## Triticum aestivum BAG domain-containing protein (A0A3B6TB89)

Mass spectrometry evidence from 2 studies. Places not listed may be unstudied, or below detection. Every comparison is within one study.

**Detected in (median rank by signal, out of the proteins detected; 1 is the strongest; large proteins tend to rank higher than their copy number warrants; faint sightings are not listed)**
• sourdough (microbial community with Triticum aestivum) — rank 390 of 2500 (1 study)
• sourdough bread (microbial community with Triticum aestivum) — rank 540 of 1800 (1 study)
• wheat flour — rank 940 of 1900 (1 study)
• yeast bread (Triticum aestivum with Saccharomyces cerevisiae) — rank 820 of 1400 (1 study)
• root — rank 1700 of 6100 (1 study)